**DRT100 DNA damage-repair/toleration protein DRT100, Arabidopsis thaliana [Q00874]**

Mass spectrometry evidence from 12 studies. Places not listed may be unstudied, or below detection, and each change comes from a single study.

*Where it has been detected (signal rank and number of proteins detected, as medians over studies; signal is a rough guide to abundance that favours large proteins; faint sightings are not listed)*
• whole plant; no. 1800 of 7700 (2 studies, 1300 to 2300)
• seedling; no. 2000 of 5000 (6 studies, 790 to 3200)
• leaf epidermis (Arabidopsis thaliana with Fusarium graminearum); no. 2100 of 3600 (1 study)

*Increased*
• imbibed (48 h) vs after-ripened seeds, monosomal fraction [seeds of Arabidopsis thaliana accession Col-0]: quantified only in Col IM mono (n=3)
• lincomycin vs untreated, in gun1-102 mutant [6-day-old Arabidopsis thaliana gun1-102 mutant seedlings]: 2.7× (n=3)
• nitrogen starvation vs control with nitrogen [Arabidopsis thaliana Col-0 plants]: 1.7× (n=4)
• nitrogen starvation vs control with nitrogen, in atg8 nine-gene mutant [Arabidopsis thaliana plants]: 2.4× (n=4)

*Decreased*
• pNHP2 line vs wild type [leaves of 28-day-old Arabidopsis thaliana plants]: 2.7× (n=3)
• 8 h white light vs 0 h (etiolated) [whole seedlings of Arabidopsis thaliana Col-0 grown 3 days in the dark]: 1.9× (n=3)
• 12 h white light vs 0 h (etiolated) [whole seedlings of Arabidopsis thaliana Col-0 grown 3 days in the dark]: 2.5× (n=3)
• 24 h white light vs 0 h (etiolated) [whole seedlings of Arabidopsis thaliana Col-0 grown 3 days in the dark]: 2.5× (n=3)
• 48 h white light vs 0 h (etiolated) [whole seedlings of Arabidopsis thaliana Col-0 grown 3 days in the dark]: 3× (n=3); this study has 2 more such comparisons